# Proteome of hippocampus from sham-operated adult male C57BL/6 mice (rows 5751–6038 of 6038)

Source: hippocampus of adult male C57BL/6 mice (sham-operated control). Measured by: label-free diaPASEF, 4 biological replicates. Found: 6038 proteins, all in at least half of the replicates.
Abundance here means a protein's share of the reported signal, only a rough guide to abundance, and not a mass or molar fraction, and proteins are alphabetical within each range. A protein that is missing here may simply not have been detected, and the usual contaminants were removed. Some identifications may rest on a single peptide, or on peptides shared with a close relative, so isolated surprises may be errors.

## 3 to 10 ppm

• Abca8b
• Abl1
• Adprm
• Afap1
• Aifm2
• Ajap1
• Alg1
• Amot
• Apbb2
• Arfrp1
• Arhgap17
• Arhgap25
• Arhgap6
• Atg101
• Atp23
• B3glct
• Bdnf
• Bin2
• Bloc1s2
• Bmpr1a
• Bop1
• Camk1g
• Carmil3
• Cast
• Cbx6
• Ccdc85c
• Cdh5
• Cdk9
• Cfd
• Chst2
• Clcn7
• Clock
• Cnih3
• Cnot4
• Copz2
• Coq10b
• Dbr1
• Dcp1a
• Dcx
• Ddx20
• Dnajc24
• Dnajc9
• Dnmt1
• Dpy19l3
• Dtnbp1
• Dvl1
• Eeig1
• Eif1ad
• Elac1
• Ess2
• Fam174a
• Fmo5
• Frmpd4
• Ganc
• Gbp2
• Ghdc
• Gjb1
• Gnpnat1
• Golm1
• Gorasp1
• Gtf2b
• Gtpbp3
• Gusb
• Hexd
• Hook1
• Hpf1
• Il33
• Ints4
• Ipo8
• Irf2bp2
• Itih4
• Jcad
• Kctd10
• Kctd8
• Klhdc7a
• Kpna2
• Lamb1
• Larp7
• Lgsn
• Lrch3
• Lztr1
• Maz
• Mcur1
• Mrpl2
• N4bp1
• Ncoa2
• Nelfb
• Neu1
• Nhsl1
• Nipal4
• Nlk
• Nmnat2
• Nop16
• Nos1ap
• Nosip
• Npr2
• Nudt18
• Nup88
• Omp
• Ormdl1/Ormdl2
• Ormdl3
• Osbpl3
• Otc
• P01756, Ig heavy chain V region MOPC 104E
• Pafah2
• Pak4
• Pcm1
• Pcsk1
• Pde11a
• Pex3
• Phip
• Poglut3
• Ppp1r10
• Ppp1r14b
• Prelp
• Prpf40b
• Ptcd2
• Pxk
• Pxmp2
• Rab26
• Rab34
• Rab40c
• Rasgrp2
• Rbm42
• Rbm5
• Rbms2/Rbms1
• Rcan3
• Rdh13
• Rnf115
• Rnf157
• Rpa3
• Rpe
• Rpgr
• Saraf
• Saysd1
• Scd2
• Scly
• Scn4b
• Senp7
• Serpina3n
• Sin3a
• Slain1
• Slc36a4
• Slitrk2
• Sod3
• Sorcs1
• Ssh2
• Stag2
• Steap3
• Stk11ip
• Stn1
• Synm
• Tamalin
• Tbc1d14
• TCAIM
• Tcof1
• Terf2
• Terf2ip
• Tex10
• Tgfb1i1
• Tlnrd1
• Tm7sf2
• Tmem132e
• Tmem169
• Tmem237
• Tmem63a
• Tmem9
• Tnip1
• Tns2
• Tomm7
• Traf2
• Tspan15
• Tspan3
• Ttc8
• Ucp3
• Unc79
• Wnk3
• Wsb2
• Wtap
• Wwc1
• Wwp1
• Xdh
• Xk
• Xkr6
• Ydjc
• Yod1
• Zmym3
• Znf622
• Znf830

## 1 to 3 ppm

• Acad11
• Ahdc1
• Akap9
• Arl4c
• Atf2
• Atp6v0a2
• Baiap3
• Bbs7
• Bgn
• Bicd2
• C4b
• Cables1
• Camk2n1
• Cdc42ep2
• Cep131
• Chn2
• Ciao3
• Cnn1
• Cox7a1
• Cstpp1
• Ctdsp1
• Ctr9
• Cul7
• Dbndd1
• Dync2h1
• Eif2d
• Enpp1
• Fam53c
• Fat3
• Foxo3
• Gpc6
• Gtf3c4
• Hcls1
• Icoslg
• Idnk
• Igfbp5
• Kank4
• Klhdc9
• Lage3
• Lonp2
• Luzp2
• Lyrm1
• Manba
• Map3k13
• Mapk11
• Mapk14
• Mcoln1
• Med23
• Mettl3
• Mfsd10
• Mgat5
• Mtr
• Myo1e/Myo1f
• Ncor1
• Nrsn1
• Nubp1
• Nup188
• P4htm
• Palm3
• Pfn3
• Pik3c2a
• Pkia
• Plg
• Rab32
• Rbm33
• Rgs3
• Rmdn2
• Rnf34
• Rpp30
• Rps6kc1
• Sez6
• Sh3pxd2b
• Slc7a6
• Slco1c1
• Spats2l
• Sptlc2
• Supt7l
• Th
• Tpcn1
• Tprn
• Trmt10c
• Tulp4
• Ufsp1
• Vstm2a
• Wdfy2
• Wwp2
• Xkr7
• Xrcc5
• Znf346
• Znf598

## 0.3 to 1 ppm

• Cyp4f14
• Ilrun
• Map2k3
• Pold2
• Rasip1
• Tmem209
• Tmem229a
• Usp33
• Vwf